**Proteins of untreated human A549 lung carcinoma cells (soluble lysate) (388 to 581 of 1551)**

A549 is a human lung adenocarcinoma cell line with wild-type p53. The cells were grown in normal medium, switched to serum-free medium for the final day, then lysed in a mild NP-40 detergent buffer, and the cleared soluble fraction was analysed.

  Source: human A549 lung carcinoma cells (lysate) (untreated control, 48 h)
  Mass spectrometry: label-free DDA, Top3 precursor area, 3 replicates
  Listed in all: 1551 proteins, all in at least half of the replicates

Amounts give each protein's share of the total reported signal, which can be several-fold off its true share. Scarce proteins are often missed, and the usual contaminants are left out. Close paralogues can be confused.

388. RPL5 (Large ribosomal subunit protein uL18) [P46777]: 330 ppm
389. HNRNPU (Heterogeneous nuclear ribonucleoprotein U) [Q00839]: 320 ppm
390. LGALS3 (Galectin-3) [P17931]: 320 ppm
391. G3BP2 (Ras GTPase-activating protein-binding protein 2) [Q9UN86]: 320 ppm
392. PSMB6 (Proteasome subunit beta type-6) [P28072]: 320 ppm
393. RCN1 (Reticulocalbin-1) [Q15293]: 320 ppm
394. RPL24 (Large ribosomal subunit protein eL24) [P83731]: 320 ppm
395. HMGN1 (Non-histone chromosomal protein HMG-14) [P05114]: 320 ppm
396. SHMT2 (Serine hydroxymethyltransferase, mitochondrial) [P34897]: 320 ppm
397. FAU (Ubiquitin-like FUBI-ribosomal protein eS30 fusion protein) [P62861]: 320 ppm
398. MAP7 (Ensconsin) [Q14244]: 320 ppm
399. LMAN2 (Vesicular integral-membrane protein VIP36) [Q12907]: 320 ppm
400. DSTN (Destrin) [P60981]: 320 ppm
401. CCAR2 (Cell cycle and apoptosis regulator protein 2) [Q8N163]: 310 ppm
402. DCTN2 (Dynactin subunit 2) [Q13561]: 310 ppm
403. PRDX5 (Peroxiredoxin-5, mitochondrial) [P30044]: 310 ppm
404. PSMC2 (26S proteasome regulatory subunit 7) [P35998]: 300 ppm
405. C3 (Complement C3) [P01024]: 300 ppm
406. NENF (Neudesin) [Q9UMX5]: 300 ppm
407. PSMB5 (Proteasome subunit beta type-5) [P28074]: 300 ppm
408. EIF3A (Eukaryotic translation initiation factor 3 subunit A) [Q14152]: 300 ppm
409. KLC1 (Kinesin light chain 1) [Q07866]: 300 ppm
410. UBA2 (SUMO-activating enzyme subunit 2) [Q9UBT2]: 290 ppm
411. CCT5 (T-complex protein 1 subunit epsilon) [P48643]: 290 ppm
412. PSMC1 (26S proteasome regulatory subunit 4) [P62191]: 290 ppm
413. CTNND1 (Catenin delta-1) [O60716]: 290 ppm
414. PPA1 (Inorganic pyrophosphatase) [Q15181]: 290 ppm
415. SAE1 (SUMO-activating enzyme subunit 1) [Q9UBE0]: 290 ppm
416. SRXN1 (Sulfiredoxin-1) [Q9BYN0]: 290 ppm
417. SLC7A5 (Large neutral amino acids transporter small subunit 1) [Q01650]: 290 ppm
418. YARS1 (Tyrosine--tRNA ligase, cytoplasmic) [P54577]: 290 ppm
419. GDI2 (Rab GDP dissociation inhibitor beta) [P50395]: 290 ppm
420. C1QBP (Complement component 1 Q subcomponent-binding protein, mitochondrial) [Q07021]: 280 ppm
421. ITGB4 (Integrin beta-4) [P16144]: 280 ppm
422. CTSL (Procathepsin L) [P07711]: 280 ppm
423. STRAP (Serine-threonine kinase receptor-associated protein) [Q9Y3F4]: 280 ppm
424. TACC2 (Transforming acidic coiled-coil-containing protein 2) [O95359]: 280 ppm
425. RPS11 (Small ribosomal subunit protein uS17) [P62280]: 280 ppm
426. ENAH (Protein enabled homolog) [Q8N8S7]: 280 ppm
427. VDAC2 (Non-selective voltage-gated ion channel VDAC2) [P45880]: 280 ppm
428. SRP54 (Signal recognition particle subunit SRP54) [P61011]: 280 ppm
429. CCT6A (T-complex protein 1 subunit zeta) [P40227]: 280 ppm
430. PMM2 (Phosphomannomutase 2) [O15305]: 270 ppm
431. AP1G1 (AP-1 complex subunit gamma-1) [O43747]: 270 ppm
432. TGOLN2 (Trans-Golgi network integral membrane protein 2) [O43493]: 270 ppm
433. PEPD (Xaa-Pro dipeptidase) [P12955]: 270 ppm
434. U2AF1 (Splicing factor U2AF 35 kDa subunit) [Q01081]: 270 ppm
435. PSMD2 (26S proteasome non-ATPase regulatory subunit 2) [Q13200]: 270 ppm
436. TBCA (Tubulin-specific chaperone A) [O75347]: 270 ppm
437. TMED10 (Transmembrane emp24 domain-containing protein 10) [P49755]: 270 ppm
438. DCBLD2 (Discoidin, CUB and LCCL domain-containing protein 2) [Q96PD2]: 260 ppm
439. CAVIN2 (Caveolae-associated protein 2) [O95810]: 260 ppm
440. SEC16A (Protein transport protein Sec16A) [O15027]: 260 ppm
441. LAMB1 (Laminin subunit beta-1) [P07942]: 260 ppm
442. GOT2 (Aspartate aminotransferase, mitochondrial) [P00505]: 260 ppm
443. SSR1 (Translocon-associated protein subunit alpha) [P43307]: 260 ppm
444. ECH1 (Delta(3,5)-Delta(2,4)-dienoyl-CoA isomerase, mitochondrial) [Q13011]: 260 ppm
445. RAC1 (Ras-related C3 botulinum toxin substrate 1) [P63000]: 260 ppm
446. DDB1 (DNA damage-binding protein 1) [Q16531]: 260 ppm
447. CLTB (Clathrin light chain B) [P09497]: 260 ppm
448. SPR (Sepiapterin reductase) [P35270]: 260 ppm
449. VAT1 (Synaptic vesicle membrane protein VAT-1 homolog) [Q99536]: 260 ppm
450. RUVBL1 (RuvB-like 1) [Q9Y265]: 260 ppm
451. LAMP1 (Lysosome-associated membrane glycoprotein 1) [P11279]: 260 ppm
452. SLIRP (SRA stem-loop-interacting RNA-binding protein, mitochondrial) [Q9GZT3]: 250 ppm
453. SRSF7 (Serine/arginine-rich splicing factor 7) [Q16629]: 250 ppm
454. FKBP1A (Peptidyl-prolyl cis-trans isomerase FKBP1A) [P62942]: 250 ppm
455. OLA1 (Obg-like ATPase 1) [Q9NTK5]: 250 ppm
456. XRCC6 (X-ray repair cross-complementing protein 6) [P12956]: 250 ppm
457. DDX17 (Probable ATP-dependent RNA helicase DDX17) [Q92841]: 250 ppm
458. CTSZ (Cathepsin Z) [Q9UBR2]: 250 ppm
459. GOLM1 (Golgi membrane protein 1) [Q8NBJ4]: 250 ppm
460. LAMP2 (Lysosome-associated membrane glycoprotein 2) [P13473]: 250 ppm
461. CHCHD2 (Coiled-coil-helix-coiled-coil-helix domain-containing protein 2) [Q9Y6H1]: 250 ppm
462. ANP32A (Acidic leucine-rich nuclear phosphoprotein 32 family member A) [P39687]: 250 ppm
463. HGS (Hepatocyte growth factor-regulated tyrosine kinase substrate) [O14964]: 250 ppm
464. KPNB1 (Importin subunit beta-1) [Q14974]: 250 ppm
465. CD59 (CD59 glycoprotein) [P13987]: 240 ppm
466. RPS9 (Small ribosomal subunit protein uS4) [P46781]: 240 ppm
467. HNRNPA3 (Heterogeneous nuclear ribonucleoprotein A3) [P51991]: 240 ppm
468. HNRNPR (Heterogeneous nuclear ribonucleoprotein R) [O43390]: 240 ppm
469. GSR (Glutathione reductase, mitochondrial) [P00390]: 240 ppm
470. CTNNA1 (Catenin alpha-1) [P35221]: 240 ppm
471. ACTR3 (Actin-related protein 3) [P61158]: 240 ppm
472. AIFM1 (Apoptosis-inducing factor 1, mitochondrial) [O95831]: 240 ppm
473. PRDX6 (Peroxiredoxin-6) [P30041]: 240 ppm
474. HYOU1 (Hypoxia up-regulated protein 1) [Q9Y4L1]: 240 ppm
475. RBM3 (RNA-binding protein 3) [P98179]: 240 ppm
476. DNAJA1 (DnaJ homolog subfamily A member 1) [P31689]: 240 ppm
477. ITGA6 (Integrin alpha-6) [P23229]: 240 ppm
478. RUVBL2 (RuvB-like 2) [Q9Y230]: 240 ppm
479. EPHX1 (Epoxide hydrolase 1) [P07099]: 240 ppm
480. EIF3B (Eukaryotic translation initiation factor 3 subunit B) [P55884]: 240 ppm
481. ZRANB2 (Zinc finger Ran-binding domain-containing protein 2) [O95218]: 230 ppm
482. PSMD7 (26S proteasome non-ATPase regulatory subunit 7) [P51665]: 230 ppm
483. HMGB3 (High mobility group protein B3) [O15347]: 230 ppm
484. PFKP (ATP-dependent 6-phosphofructokinase, platelet type) [Q01813]: 230 ppm
485. WASHC2A (WASH complex subunit 2A) [Q641Q2]: 230 ppm
486. FDXR (NADPH:adrenodoxin oxidoreductase, mitochondrial) [P22570]: 230 ppm
487. EEA1 (Early endosome antigen 1) [Q15075]: 230 ppm
488. ALCAM (CD166 antigen) [Q13740]: 230 ppm
489. CSTB (Cystatin-B) [P04080]: 230 ppm
490. TXNL1 (Thioredoxin-like protein 1) [O43396]: 230 ppm
491. PBDC1 (Protein PBDC1) [Q9BVG4]: 230 ppm
492. CPSF6 (Cleavage and polyadenylation specificity factor subunit 6) [Q16630]: 230 ppm
493. HEXIM1 (Protein HEXIM1) [O94992]: 230 ppm
494. SRP14 (Signal recognition particle 14 kDa protein) [P37108]: 230 ppm
495. KPNA2 (Importin subunit alpha-1) [P52292]: 230 ppm
496. CLIC1 (Chloride intracellular channel protein 1) [O00299]: 220 ppm
497. RPS13 (Small ribosomal subunit protein uS15) [P62277]: 220 ppm
498. RNF113A (E3 ubiquitin-protein ligase RNF113A) [O15541]: 220 ppm
499. EIF6 (Eukaryotic translation initiation factor 6) [P56537]: 220 ppm
500. CCS (Copper chaperone for superoxide dismutase) [O14618]: 220 ppm
501. PSMA1 (Proteasome subunit alpha type-1) [P25786]: 220 ppm
502. KHDRBS1 (KH domain-containing, RNA-binding, signal transduction-associated protein 1) [Q07666]: 220 ppm
503. ENO2 (Gamma-enolase) [P09104]: 220 ppm
504. RCC2 (Protein RCC2) [Q9P258]: 220 ppm
505. MVP (Major vault protein) [Q14764]: 220 ppm
506. PDCD6IP (Programmed cell death 6-interacting protein) [Q8WUM4]: 220 ppm
507. RPL11 (Large ribosomal subunit protein uL5) [P62913]: 220 ppm
508. BLVRB (Flavin reductase (NADPH)) [P30043]: 210 ppm
509. HNRNPUL1 (Heterogeneous nuclear ribonucleoprotein U-like protein 1) [Q9BUJ2]: 210 ppm
510. TPM1 (Tropomyosin alpha-1 chain) [P09493]: 210 ppm
511. RPS15A (Small ribosomal subunit protein uS8) [P62244]: 210 ppm
512. ALDOC (Fructose-bisphosphate aldolase C) [P09972]: 210 ppm
513. PSMA3 (Proteasome subunit alpha type-3) [P25788]: 210 ppm
514. GSPT1 (Eukaryotic peptide chain release factor GTP-binding subunit ERF3A) [P15170]: 210 ppm
515. PDLIM5 (PDZ and LIM domain protein 5) [Q96HC4]: 210 ppm
516. EPDR1 (Mammalian ependymin-related protein 1) [Q9UM22]: 210 ppm
517. CBX3 (Chromobox protein homolog 3) [Q13185]: 210 ppm
518. NUFIP2 (FMR1-interacting protein NUFIP2) [Q7Z417]: 210 ppm
519. IDH3A (Isocitrate dehydrogenase [NAD] subunit alpha, mitochondrial) [P50213]: 210 ppm
520. AGFG1 (Arf-GAP domain and FG repeat-containing protein 1) [P52594]: 210 ppm
521. HADHA (Trifunctional enzyme subunit alpha, mitochondrial) [P40939]: 210 ppm
522. IMMT (MICOS complex subunit MIC60) [Q16891]: 210 ppm
523. CYB5A (Cytochrome b5) [P00167]: 210 ppm
524. CNDP2 (Cytosolic non-specific dipeptidase) [Q96KP4]: 210 ppm
525. HEBP2 (Heme-binding protein 2) [Q9Y5Z4]: 210 ppm
526. LTA4H (Leukotriene A-4 hydrolase) [P09960]: 210 ppm
527. RARS1 (Arginine--tRNA ligase, cytoplasmic) [P54136]: 200 ppm
528. SNRPA (U1 small nuclear ribonucleoprotein A) [P09012]: 200 ppm
529. UQCRC2 (Cytochrome b-c1 complex subunit 2, mitochondrial) [P22695]: 200 ppm
530. WDR1 (WD repeat-containing protein 1) [O75083]: 200 ppm
531. SHTN1 (Shootin-1) [A0MZ66]: 200 ppm
532. RPL36 (Large ribosomal subunit protein eL36) [Q9Y3U8]: 200 ppm
533. AP2M1 (AP-2 complex subunit mu) [Q96CW1]: 200 ppm
534. DARS1 (Aspartate--tRNA ligase, cytoplasmic) [P14868]: 200 ppm
535. SEC23A (Protein transport protein Sec23A) [Q15436]: 200 ppm
536. TNS3 (Tensin-3) [Q68CZ2]: 200 ppm
537. TARS1 (Threonine--tRNA ligase 1, cytoplasmic) [P26639]: 200 ppm
538. H1-5 (Histone H1.5) [P16401]: 200 ppm
539. OCIAD1 (OCIA domain-containing protein 1) [Q9NX40]: 190 ppm
540. PHGDH (D-3-phosphoglycerate dehydrogenase) [O43175]: 190 ppm
541. ME1 (NADP-dependent malic enzyme) [P48163]: 190 ppm
542. CRK (Adapter molecule crk) [P46108]: 190 ppm
543. CDC42 (Cell division control protein 42 homolog) [P60953]: 190 ppm
544. PRKDC (DNA-dependent protein kinase catalytic subunit) [P78527]: 190 ppm
545. CAPN2 (Calpain-2 catalytic subunit) [P17655]: 190 ppm
546. UBQLN1 (Ubiquilin-1) [Q9UMX0]: 190 ppm
547. PODXL (Podocalyxin) [O00592]: 190 ppm
548. RPL26 (Large ribosomal subunit protein uL24) [P61254]: 190 ppm
549. PPP2R1A (Serine/threonine-protein phosphatase 2A 65 kDa regulatory subunit A alpha isoform) [P30153]: 190 ppm
550. EHD1 (EH domain-containing protein 1) [Q9H4M9]: 190 ppm
551. NDUFS4 (NADH dehydrogenase [ubiquinone] iron-sulfur protein 4, mitochondrial) [O43181]: 190 ppm
552. RAB11A (Ras-related protein Rab-11A) [P62491]: 190 ppm
553. DNAJA2 (DnaJ homolog subfamily A member 2) [O60884]: 190 ppm
554. CD2AP (CD2-associated protein) [Q9Y5K6]: 190 ppm
555. EIF3J (Eukaryotic translation initiation factor 3 subunit J) [O75822]: 190 ppm
556. HSPA2 (Heat shock-related 70 kDa protein 2) [P54652]: 190 ppm
557. APMAP (Adipocyte plasma membrane-associated protein) [Q9HDC9]: 190 ppm
558. PGM1 (Phosphoglucomutase-1) [P36871]: 190 ppm
559. LAMC1 (Laminin subunit gamma-1) [P11047]: 190 ppm
560. SNW1 (SNW domain-containing protein 1) [Q13573]: 190 ppm
561. CARHSP1 (Calcium-regulated heat-stable protein 1) [Q9Y2V2]: 190 ppm
562. CDV3 (Protein CDV3 homolog) [Q9UKY7]: 180 ppm
563. CSTF2 (Cleavage stimulation factor subunit 2) [P33240]: 180 ppm
564. EIF2S3 (Eukaryotic translation initiation factor 2 subunit 3) [P41091]: 180 ppm
565. XRCC1 (DNA repair protein XRCC1) [P18887]: 180 ppm
566. UQCRC1 (Cytochrome b-c1 complex subunit 1, mitochondrial) [P31930]: 180 ppm
567. VAPA (Vesicle-associated membrane protein-associated protein A) [Q9P0L0]: 180 ppm
568. UBE2Z (Ubiquitin-conjugating enzyme E2 Z) [Q9H832]: 180 ppm
569. UBE2V1 (Ubiquitin-conjugating enzyme E2 variant 1) [Q13404]: 180 ppm
570. METAP2 (Methionine aminopeptidase 2) [P50579]: 180 ppm
571. ERP29 (Endoplasmic reticulum resident protein 29) [P30040]: 180 ppm
572. GLS (Glutaminase kidney isoform, mitochondrial) [O94925]: 180 ppm
573. SSBP1 (Single-stranded DNA-binding protein, mitochondrial) [Q04837]: 180 ppm
574. GGT1 (Glutathione hydrolase 1 proenzyme) [P19440]: 180 ppm
575. MYO1C (Unconventional myosin-Ic) [O00159]: 180 ppm
576. RPLP2 (Large ribosomal subunit protein P2) [P05387]: 180 ppm
577. SND1 (Staphylococcal nuclease domain-containing protein 1) [Q7KZF4]: 180 ppm
578. EML4 (Echinoderm microtubule-associated protein-like 4) [Q9HC35]: 180 ppm
579. CACYBP (Calcyclin-binding protein) [Q9HB71]: 180 ppm
580. NUCB1 (Nucleobindin-1) [Q02818]: 180 ppm
581. UBQLN2 (Ubiquilin-2) [Q9UHD9]: 180 ppm